Protein abundance in unstimulated mouse P14 cytotoxic CD8+ T cells maintained in IL-2 [1-437 of 6566]

Cytotoxic CD8+ T cells were generated in culture from lymphocytes of P14 mice, whose T cells carry a transgenic receptor for the LCMV glycoprotein peptide gp33-41. The cells were activated with this peptide plus IL-2 and IL-12, then expanded for several days in IL-2. This list describes the resting effector cells, before any restimulation, analysed by label-free mass spectrometry of whole-cell lysates.

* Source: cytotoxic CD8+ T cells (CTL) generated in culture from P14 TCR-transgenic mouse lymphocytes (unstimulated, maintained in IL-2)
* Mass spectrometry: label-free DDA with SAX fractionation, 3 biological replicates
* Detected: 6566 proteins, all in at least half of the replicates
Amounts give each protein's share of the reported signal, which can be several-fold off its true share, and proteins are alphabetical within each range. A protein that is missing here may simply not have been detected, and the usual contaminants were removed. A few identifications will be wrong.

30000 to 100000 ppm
Actin, cytoplasmic 2 (Actg1).

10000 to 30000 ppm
Fructose-bisphosphate aldolase A (Aldoa); Elongation factor 1-alpha 1 (Eef1a1); Alpha-enolase (Eno1); Glyceraldehyde-3-phosphate dehydrogenase (Gapdh); Granzyme B(G,H) (Gzmb); Histone H2B type 1-P (Hist1h2bp/H2bc12/H2bc3/…); Heat shock protein HSP 90-beta (Hsp90ab1); Heat shock cognate 71 kDa protein (Hspa8); Pyruvate kinase PKM (Pkm); Vimentin (Vim).

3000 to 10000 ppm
Annexin A2 (Anxa2); Annexin A6 (Anxa6); ATP synthase F(1) complex subunit alpha, mitochondrial (Atp5f1a); ATP synthase F(1) complex catalytic subunit beta, mitochondrial (Atp5f1b); Cofilin-1 (Cfl1); Coronin-1A (Coro1a); Exportin-2 (Cse1l); Elongation factor 2 (Eef2); Fatty acid synthase (Fasn); Granzyme A (Gzma); Histone H1.2 (H1-2); Histone H1.4 (H1-4); Histone H2AX (H2ax); Histone H4 (H4c1); Histone H2A type 1-F (Hist1h2af/Hist1h2ap/Hist1h2ao/…); Heterogeneous nuclear ribonucleoprotein K (Hnrnpk).
Heterogeneous nuclear ribonucleoprotein U (Hnrnpu); Endoplasmic reticulum chaperone BiP (Hspa5); Plastin-2 (Lcp1); L-lactate dehydrogenase A chain (Ldha); Galectin-1 (Lgals1); Myosin-9 (Myh9); Nucleolin (Ncl); Protein disulfide-isomerase A3 (Pdia3); Profilin-1 (Pfn1); Phosphoglycerate kinase 1 (Pgk1); Peptidyl-prolyl cis-trans isomerase A (Ppia); Peroxiredoxin-1 (Prdx1); Small ribosomal subunit protein RACK1 (Rack1); Large ribosomal subunit protein P2 (Rplp2); Small ribosomal subunit protein uS2 (Rpsa); Transketolase (Tkt).
Triosephosphate isomerase (Tpi1); Tubulin alpha-4A chain (Tuba4a); Tubulin beta-4B chain (Tubb4b); Tubulin beta-5 chain (Tubb5).

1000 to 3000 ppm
Aconitate hydratase, mitochondrial (Aco2); Actin, alpha skeletal muscle (Acta1/Actc1); Alpha-actinin-4 (Actn4); Actin-related protein 3 (Actr3); AHNAK nucleoprotein (Ahnak); Rho GDP-dissociation inhibitor 1 (Arhgdia); Rho GDP-dissociation inhibitor 2 (Arhgdib); Actin-related protein 2/3 complex subunit 1B (Arpc1b); Actin-related protein 2/3 complex subunit 2 (Arpc2); Transcription factor BTF3 (Btf3); Multifunctional protein CAD (Cad); Calreticulin (Calr); Adenylyl cyclase-associated protein 1 (Cap1); F-actin-capping protein subunit beta (Capzb); T-complex protein 1 subunit beta (Cct2); T-complex protein 1 subunit gamma (Cct3).
T-complex protein 1 subunit epsilon (Cct5); T-complex protein 1 subunit zeta (Cct6a); T-complex protein 1 subunit eta (Cct7); T-complex protein 1 subunit theta (Cct8); Cell division control protein 42 homolog (Cdc42); Chloride intracellular channel protein 1 (Clic1); Clathrin heavy chain 1 (Cltc); Cytosolic non-specific dipeptidase (Cndp2); Nucleolar RNA helicase 2 (Ddx21); Probable ATP-dependent RNA helicase DDX5 (Ddx5); Elongation factor 1-delta (Eef1d); Elongation factor 1-gamma (Eef1g); Eukaryotic initiation factor 4A-I (Eif4a1); Eukaryotic translation initiation factor 5A-1 (Eif5a); Filamin-A (Flna); Trifunctional purine biosynthetic protein adenosine-3 (Gart).
Rab GDP dissociation inhibitor beta (Gdi2); Guanine nucleotide-binding protein G(i) subunit alpha-2 (Gnai2); Guanine nucleotide-binding protein G(I)/G(S)/G(T) subunit beta-2 (Gnb2); Glucose-6-phosphate isomerase (Gpi); Histone H1.3 (H1-3); Histone H1.5 (H1-5); Histone H3.2 (H3c2); High mobility group protein B1 (Hmgb1); High mobility group protein B2 (Hmgb2); Heterogeneous nuclear ribonucleoprotein A1 (Hnrnpa1); Heterogeneous nuclear ribonucleoproteins A2/B1 (Hnrnpa2b1); Heterogeneous nuclear ribonucleoprotein A3 (Hnrnpa3); Heterogeneous nuclear ribonucleoprotein A/B (Hnrnpab); Heterogeneous nuclear ribonucleoprotein D0 (Hnrnpd); Heterogeneous nuclear ribonucleoprotein F (Hnrnpf); Heterogeneous nuclear ribonucleoprotein L (Hnrnpl).
Heterogeneous nuclear ribonucleoprotein M (Hnrnpm); Heat shock protein HSP 90-alpha (Hsp90aa1); Endoplasmin (Hsp90b1); Heat shock 70 kDa protein 4 (Hspa4); Stress-70 protein, mitochondrial (Hspa9); 60 kDa heat shock protein, mitochondrial (Hspd1); Ras GTPase-activating-like protein IQGAP1 (Iqgap1); Integrin beta-2 (Itgb2); Importin subunit beta-1 (Kpnb1); Lamin-B1 (Lmnb1); Core histone macro-H2A.1 (Macroh2a1); Malate dehydrogenase, mitochondrial (Mdh2); Macrophage migration inhibitory factor (Mif); Moesin (Msn); Myosin light polypeptide 6 (Myl6); Nucleoside diphosphate kinase A (Nme1).
Nucleophosmin (Npm1); Protein disulfide-isomerase (P4hb); Proliferation-associated protein 2G4 (Pa2g4); Polyadenylate-binding protein 1 (Pabpc1); Poly(rC)-binding protein 1 (Pcbp1); Proliferating cell nuclear antigen (Pcna); ATP-dependent 6-phosphofructokinase, platelet type (Pfkp); Phosphoglycerate mutase 1 (Pgam1); D-3-phosphoglycerate dehydrogenase (Phgdh); Plectin (Plec); Polypyrimidine tract-binding protein 1 (Ptbp1); Prothymosin alpha (Ptma); Receptor-type tyrosine-protein phosphatase C (Ptprc); GTP-binding nuclear protein Ran (Ran); RNA-binding protein 3 (Rbm3); Large ribosomal subunit protein uL5 (Rpl11).
Large ribosomal subunit protein uL11 (Rpl12); Large ribosomal subunit protein eL13 (Rpl13); Large ribosomal subunit protein eL22 (Rpl22); Large ribosomal subunit protein uL15 (Rpl27a); Large ribosomal subunit protein uL3 (Rpl3); Large ribosomal subunit protein eL30 (Rpl30); Large ribosomal subunit protein uL4 (Rpl4); Large ribosomal subunit protein uL18 (Rpl5); Large ribosomal subunit protein eL6 (Rpl6); Large ribosomal subunit protein uL30 (Rpl7); Large ribosomal subunit protein eL8 (Rpl7a); Large ribosomal subunit protein uL2 (Rpl8); Large ribosomal subunit protein uL6 (Rpl9); Large ribosomal subunit protein uL10 (Rplp0); Large ribosomal subunit protein P1 (Rplp1); Small ribosomal subunit protein uS11 (Rps14).
Small ribosomal subunit protein eS17 (Rps17); Small ribosomal subunit protein eS25 (Rps25); Ubiquitin-ribosomal protein eS31 fusion protein (Rps27a/Ubb/Ubc); Small ribosomal subunit protein uS3 (Rps3); Small ribosomal subunit protein eS1 (Rps3a); Small ribosomal subunit protein eS4 (Rps4x); Small ribosomal subunit protein eS7 (Rps7); Small ribosomal subunit protein eS8 (Rps8); Protein S100-A4 (S100a4); Serine hydroxymethyltransferase, mitochondrial (Shmt2); ADP/ATP translocase 2 (Slc25a5); Staphylococcal nuclease domain-containing protein 1 (Snd1); Superoxide dismutase [Cu-Zn] (Sod1); Signal transducer and activator of transcription 1 (Stat1); Transgelin-2 (Tagln2); T-complex protein 1 subunit alpha (Tcp1).
Thy-1 membrane glycoprotein (Thy1); Talin-1 (Tln1); Thymosin beta-4 (Tmsb4x); DNA topoisomerase 2-alpha (Top2a); Tropomyosin alpha-3 chain (Tpm3); Tubulin alpha-1B chain (Tuba1b); Thioredoxin (Txn); Ubiquitin-like modifier-activating enzyme 1 (Uba1); Transitional endoplasmic reticulum ATPase (Vcp); WD repeat-containing protein 1 (Wdr1); 14-3-3 protein epsilon (Ywhae); 14-3-3 protein zeta/delta (Ywhaz).

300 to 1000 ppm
Alanine--tRNA ligase, cytoplasmic (Aars1); ATP-binding cassette sub-family E member 1 (Abce1); Long-chain specific acyl-CoA dehydrogenase, mitochondrial (Acadl); ATP-citrate synthase (Acly); Cytosolic acyl coenzyme A thioester hydrolase (Acot7); Actin, cytoplasmic 1 (Actb); Actin-related protein 2 (Actr2); Adenosylhomocysteinase (Ahcy); Aldo-keto reductase family 1 member B1 (Akr1b1); Delta-1-pyrroline-5-carboxylate synthase (Aldh18a1); Acidic leucine-rich nuclear phosphoprotein 32 family member A (Anp32a).
ADP-ribosylation factor 1 (Arf1); Rho guanine nucleotide exchange factor 1 (Arhgef1); Actin-related protein 2/3 complex subunit 4 (Arpc4); Bifunctional purine biosynthesis protein ATIC (Atic); Sodium/potassium-transporting ATPase subunit alpha-1 (Atp1a1); Sarcoplasmic/endoplasmic reticulum calcium ATPase 2 (Atp2a2); ATP synthase peripheral stalk subunit d, mitochondrial (Atp5pd); Barrier-to-autointegration factor (Banf1); Calmodulin-3 (Calm3/Calm2/Calm1); Cullin-associated NEDD8-dissociated protein 1 (Cand1); Calnexin (Canx).
Macrophage-capping protein (Capg); Calpain-2 catalytic subunit (Capn2); Caprin-1 (Caprin1); F-actin-capping protein subunit alpha-1 (Capza1); F-actin-capping protein subunit alpha-2 (Capza2); T-complex protein 1 subunit delta (Cct4); Chromodomain-helicase-DNA-binding protein 4 (Chd4); Charged multivesicular body protein 4b (Chmp4b); Coatomer subunit alpha (Copa); Coatomer subunit beta (Copb1); Coatomer subunit gamma-1 (Copg1).
Coronin-1C (Coro1c); Coactosin-like protein (Cotl1); Citrate synthase, mitochondrial (Cs); Cathepsin D (Ctsd); CYFIP-related Rac1 interactor B (Cyrib); Aspartate--tRNA ligase, cytoplasmic (Dars1); DNA damage-binding protein 1 (Ddb1); ATP-dependent RNA helicase DDX1 (Ddx1); ATP-dependent RNA helicase DDX39A (Ddx39a); ATP-dependent RNA helicase DDX3X (Ddx3x/D1Pas1); ATP-dependent RNA helicase A (Dhx9).
DNA (cytosine-5)-methyltransferase 1 (Dnmt1); Dedicator of cytokinesis protein 2 (Dock2); Dihydropyrimidinase-related protein 2 (Dpysl2); Deoxyuridine 5'-triphosphate nucleotidohydrolase (Dut); Cytoplasmic dynein 1 heavy chain 1 (Dync1h1); Elongation factor 1-beta (Eef1b); 116 kDa U5 small nuclear ribonucleoprotein component (Eftud2); Eukaryotic translation initiation factor 1 (Eif1); Eukaryotic translation initiation factor 2 subunit 3, X-linked (Eif2s3x/Eif2s3y); Eukaryotic translation initiation factor 3 subunit A (Eif3a); Eukaryotic translation initiation factor 3 subunit B (Eif3b).
Eukaryotic translation initiation factor 3 subunit C (Eif3c); Eukaryotic translation initiation factor 3 subunit D (Eif3d); Eukaryotic translation initiation factor 3 subunit I (Eif3i); Eukaryotic initiation factor 4A-III (Eif4a3); Eukaryotic translation initiation factor 4 gamma 1 (Eif4g1); Eukaryotic translation initiation factor 6 (Eif6); ELAV-like protein 1 (Elavl1); Bifunctional glutamate/proline--tRNA ligase (Eprs1); ERO1-like protein alpha (Ero1a); Extended synaptotagmin-1 (Esyt1); Eukaryotic peptide chain release factor subunit 1 (Etf1).
Ezrin (Ezr); rRNA 2'-O-methyltransferase fibrillarin (Fbl); Fermitin family homolog 3 (Fermt3); Peptidyl-prolyl cis-trans isomerase FKBP4 (Fkbp4); Formin-like protein 1 (Fmnl1); RNA-binding protein FUS (Fus); Ras GTPase-activating protein-binding protein 1 (G3bp1); Neutral alpha-glucosidase AB (Ganab); Glycine--tRNA ligase (Gars1); Guanylate-binding protein 7 (Gbp7); GTPase IMAP family member 4 (Gimap4).
Golgi-associated plant pathogenesis-related protein 1 (Glipr2); Glutaredoxin-1 (Glrx); GMP synthase [glutamine-hydrolyzing] (Gmps); Guanine nucleotide-binding protein G(I)/G(S)/G(T) subunit beta-1 (Gnb1); Aspartate aminotransferase, mitochondrial (Got2); GRB2-related adaptor protein 2 (Grap2); Eukaryotic peptide chain release factor GTP-binding subunit ERF3A (Gspt1); Interferon-induced very large GTPase 1 (Gvin1); Histone H1.1 (H1-1); H-2 class I histocompatibility antigen, D-B alpha chain (H2-D1); H-2 class I histocompatibility antigen, K-B alpha chain (H2-K1).
Trifunctional enzyme subunit alpha, mitochondrial (Hadha); Hematopoietic lineage cell-specific protein (Hcls1); Adenosine 5'-monophosphoramidase HINT1 (Hint1); Hexokinase-1 (Hk1); Hexokinase-2 (Hk2); Heterogeneous nuclear ribonucleoprotein A0 (Hnrnpa0); Heterogeneous nuclear ribonucleoproteins C1/C2 (Hnrnpc); Heterogeneous nuclear ribonucleoprotein H (Hnrnph1); Heterogeneous nuclear ribonucleoprotein Q (Hnrnpr); Hypoxanthine-guanine phosphoribosyltransferase (Hprt1); Heat shock protein 105 kDa (Hsph1).
Hypoxia up-regulated protein 1 (Hyou1); Cation-independent mannose-6-phosphate receptor (Igf2r); Inosine-5'-monophosphate dehydrogenase 2 (Impdh2); Importin-5 (Ipo5); Integrin alpha-L (Itgal); Jupiter microtubule associated homolog 1 (Jpt1); Lysine--tRNA ligase (Kars1); Far upstream element-binding protein 2 (Khsrp); Importin subunit alpha-1 (Kpna2); Proto-oncogene tyrosine-protein kinase LCK (Lck); Galectin-3 (Lgals3).
Leucine-rich PPR motif-containing protein, mitochondrial (Lrpprc); Leucine-rich repeat-containing protein 59 (Lrrc59); Lymphocyte-specific protein 1 (Lsp1); Leukotriene A-4 hydrolase (Lta4h); Microtubule-associated protein RP/EB family member 1 (Mapre1); Matrin-3 (Matr3); DNA replication licensing factor MCM2 (Mcm2); DNA replication licensing factor MCM3 (Mcm3); DNA replication licensing factor MCM4 (Mcm4); DNA replication licensing factor MCM5 (Mcm5); DNA replication licensing factor MCM6 (Mcm6).
DNA replication licensing factor MCM7 (Mcm7); Proliferation marker protein Ki-67 (Mki67); C-1-tetrahydrofolate synthase, cytoplasmic (Mthfd1); Monofunctional C1-tetrahydrofolate synthase, mitochondrial (Mthfd1l); Myb-binding protein 1A (Mybbp1a); Myosin, light chain 12A, regulatory, non-sarcomeric (Myl12a); Unconventional myosin-Ig (Myo1g); Nascent polypeptide-associated complex subunit alpha, muscle-specific form (Naca); Nucleosome assembly protein 1-like 1 (Nap1l1); Nuclear factor of activated T-cells, cytoplasmic 2 (Nfatc2); Na(+)/H(+) exchange regulatory cofactor NHE-RF1 (Nherf1).
Nucleoside diphosphate kinase B (Nme2); Normal mucosa of esophagus-specific gene 1 protein (Nmes1); Nucleolar protein 56 (Nop56); Nucleolar protein 58 (Nop58); Nuclear mitotic apparatus protein 1 (Numa1); Nuclear pore membrane glycoprotein 210 (Nup210); Bifunctional phosphoribosylaminoimidazole carboxylase/phosphoribosylaminoimidazole succinocarboxamide synthetase (Paics); Serine/threonine-protein kinase PAK 2 (Pak2); Parkinson disease protein 7 homolog (Park7); Poly(rC)-binding protein 2 (Pcbp2); Programmed cell death 6-interacting protein (Pdcd6ip).
Protein disulfide-isomerase A4 (Pdia4); Protein disulfide-isomerase A6 (Pdia6); Phosphatidylethanolamine-binding protein 1 (Pebp1); Phosphoribosylformylglycinamidine synthase (Pfas); Prohibitin 1 (Phb1); Prohibitin-2 (Phb2); Inorganic pyrophosphatase (Ppa1); Peptidyl-prolyl cis-trans isomerase B (Ppib); Serine/threonine-protein phosphatase PP1-alpha catalytic subunit (Ppp1ca); Serine/threonine-protein phosphatase 2A 65 kDa regulatory subunit A alpha isoform (Ppp2r1a); Peroxiredoxin-5, mitochondrial (Prdx5).
Peroxiredoxin-6 (Prdx6); Prolyl endopeptidase (Prep); Protein arginine N-methyltransferase 1 (Prmt1); Pre-mRNA-processing factor 19 (Prpf19); Pre-mRNA-processing-splicing factor 8 (Prpf8); Prosaposin (Psap); Phosphoserine aminotransferase (Psat1); Proteasome subunit alpha type-1 (Psma1); Proteasome subunit alpha type-2 (Psma2); Proteasome subunit alpha type-4 (Psma4); Proteasome subunit alpha type-5 (Psma5).
Proteasome subunit alpha type-6 (Psma6); Proteasome subunit alpha type-7 (Psma7); Proteasome subunit beta type-1 (Psmb1); Proteasome subunit beta type-3 (Psmb3); 26S proteasome regulatory subunit 10B (Psmc6); 26S proteasome non-ATPase regulatory subunit 1 (Psmd1); 26S proteasome non-ATPase regulatory subunit 11 (Psmd11); 26S proteasome non-ATPase regulatory subunit 2 (Psmd2); Proteasome activator complex subunit 1 (Psme1); Proteasome activator complex subunit 2 (Psme2); Prostaglandin E synthase 3 (Ptges3).
Ras-related protein Rab-7a (Rab7a); Ras-related C3 botulinum toxin substrate 2 (Rac2); Ran-specific GTPase-activating protein (Ranbp1); E3 SUMO-protein ligase RanBP2 (Ranbp2); Ran GTPase-activating protein 1 (Rangap1); Ras-related protein Rap-1b (Rap1b); Arginine--tRNA ligase, cytoplasmic (Rars1); Histone-binding protein RBBP7 (Rbbp7); RNA binding motif protein, X-linked-like-1 (Rbmxl1); Protein RCC2 (Rcc2); Ribonuclease inhibitor (Rnh1).
Large ribosomal subunit protein uL1 (Rpl10a); Large ribosomal subunit protein uL13 (Rpl13a); Large ribosomal subunit protein eL14 (Rpl14); Large ribosomal subunit protein eL15 (Rpl15); Large ribosomal subunit protein uL22 (Rpl17); Large ribosomal subunit protein eL18 (Rpl18); Large ribosomal subunit protein eL20 (Rpl18a); Large ribosomal subunit protein uL14 (Rpl23); Large ribosomal subunit protein uL23 (Rpl23a); Large ribosomal subunit protein eL24 (Rpl24); Large ribosomal subunit protein uL24 (Rpl26).
Large ribosomal subunit protein eL27 (Rpl27); Large ribosomal subunit protein eL31 (Rpl31); Dolichyl-diphosphooligosaccharide--protein glycosyltransferase subunit 1 (Rpn1); Dolichyl-diphosphooligosaccharide--protein glycosyltransferase subunit 2 (Rpn2); Small ribosomal subunit protein eS10 (Rps10); Small ribosomal subunit protein uS17 (Rps11); Small ribosomal subunit protein eS12 (Rps12); Small ribosomal subunit protein uS8 (Rps15a); Small ribosomal subunit protein uS9 (Rps16); Small ribosomal subunit protein uS13 (Rps18); Small ribosomal subunit protein eS19 (Rps19).
Small ribosomal subunit protein uS5 (Rps2); Small ribosomal subunit protein uS10 (Rps20); Small ribosomal subunit protein eS24 (Rps24); Small ribosomal subunit protein eS26 (Rps26); Small ribosomal subunit protein eS27-like (Rps27l); Small ribosomal subunit protein eS6 (Rps6); Small ribosomal subunit protein uS4 (Rps9); Ribosome-binding protein 1 (Rrbp1); Deoxynucleoside triphosphate triphosphohydrolase SAMHD1 (Samhd1); Succinate dehydrogenase [ubiquinone] flavoprotein subunit, mitochondrial (Sdha); Septin-11 (Septin11).
Septin-7 (Septin7); Septin-9 (Septin9); SERPINE1 mRNA-binding protein 1 (Serbp1); Protein SET (Set); Splicing factor 1 (Sf1); Splicing factor 3A subunit 1 (Sf3a1); Splicing factor 3B subunit 1 (Sf3b1); Splicing factor 3B subunit 3 (Sf3b3); Splicing factor, proline- and glutamine-rich (Sfpq); SH3 domain-binding glutamic acid-rich-like protein 3 (Sh3bgrl3); Amino acid transporter heavy chain SLC3A2 (Slc3a2).
Structural maintenance of chromosomes protein 2 (Smc2); U5 small nuclear ribonucleoprotein 200 kDa helicase (Snrnp200); Spectrin alpha chain, non-erythrocytic 1 (Sptan1); Spectrin beta chain, non-erythrocytic 1 (Sptbn1); Serine/arginine-rich splicing factor 1 (Srsf1); Serine/arginine-rich splicing factor 3 (Srsf3); Serine/arginine-rich splicing factor 6 (Srsf6); Lupus La protein homolog (Ssb); Stress-induced-phosphoprotein 1 (Stip1); Heterogeneous nuclear ribonucleoprotein Q (Syncrip); Antigen peptide transporter 1 (Tap1).
Antigen peptide transporter 2 (Tap2); TAR DNA-binding protein 43 (Tardbp); Transferrin receptor protein 1 (Tfrc); Protein-glutamine gamma-glutamyltransferase 2 (Tgm2); T-cell-specific guanine nucleotide triphosphate-binding protein 1 (Tgtp1/Tgtp2); Protein THEMIS (Themis); Lamina-associated polypeptide 2, isoforms alpha/zeta (Tmpo); Thymosin beta-10 (Tmsb10); Tropomyosin alpha-4 chain (Tpm4); Tripeptidyl-peptidase 2 (Tpp2); Nucleoprotein TPR (Tpr).
Translationally-controlled tumor protein (Tpt1); Transcription intermediary factor 1-beta (Trim28); Tubulin beta-2B chain (Tubb2b); Thioredoxin reductase 1, cytoplasmic (Txnrd1); Splicing factor U2AF 65 kDa subunit (U2af2); Ubiquitin-conjugating enzyme E2 D2 (Ube2d2/Ube2d3); Cytochrome b-c1 complex subunit 1, mitochondrial (Uqcrc1); Valine--tRNA ligase (Vars1); Non-selective voltage-gated ion channel VDAC1 (Vdac1); Non-selective voltage-gated ion channel VDAC2 (Vdac2); Y-box-binding protein 1 (Ybx1).
14-3-3 protein beta/alpha (Ywhab); 14-3-3 protein eta (Ywhah).

Cytoskeletal proteins, histones and glycolytic enzymes such as enolase, aldolase, pyruvate kinase, GAPDH and lactate dehydrogenase dominate the top of the list, in keeping with the highly glycolytic metabolism of effector T cells. Granzymes B and A rank among the most abundant proteins, which reflects the large store of cytolytic granule contents in these cells.